== Protein arginine methyltransferase NDUFAF7 (NDUFAF7) in Sus scrofa ==

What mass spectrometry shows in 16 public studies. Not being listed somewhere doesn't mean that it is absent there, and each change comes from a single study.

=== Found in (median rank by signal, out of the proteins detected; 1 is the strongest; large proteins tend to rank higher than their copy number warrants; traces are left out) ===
  right ventricle | rank 810 of 5000 (1 study)
  anterior pituitary cells | rank 960 of 6400 (1 study)
  left atrium | rank 870 of 5200 (1 study)
  left ventricle | rank 920 of 5000 (1 study)
  right atrium | rank 950 of 5200 (1 study)
  heart | rank 540 of 1400 (1 study)
  heart left ventricle | rank 930 of 2400 (2 studies, 770 to 1100)
  heart | rank 1000 of 2400 (1 study)
  sperm | rank 1000 of 1800 (1 study)
  proximal colon | rank 1500 of 3500 (1 study)
  liver | rank 2300 of 5600 (1 study)
  pancreas | rank 2500 of 6500 (2 studies, 1800 to 3100)
  granulosa cells | rank 1800 of 3100 (1 study)
  skeletal muscle | rank 1800 of 3000 (1 study)
  pancreatic ductal organoids | rank 3200 of 8300 (1 study)
  cerebral cortex | rank 2500 of 4600 (1 study)
  longissimus dorsi muscle | rank 2800 of 5100 (1 study)
  cecum | rank 2500 of 3500 (1 study)
  caudate nucleus | rank 3300 of 5100 (1 study)

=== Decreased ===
  6 months vs 0 months old, large-body Lijiang pigs — longissimus dorsi muscle of large-body Lijiang pigs — 1.6-fold (n=3)
  6 months vs 0 months old, small-body Lijiang pigs — longissimus dorsi muscle of small-body Lijiang pigs — 2.1-fold (n=3)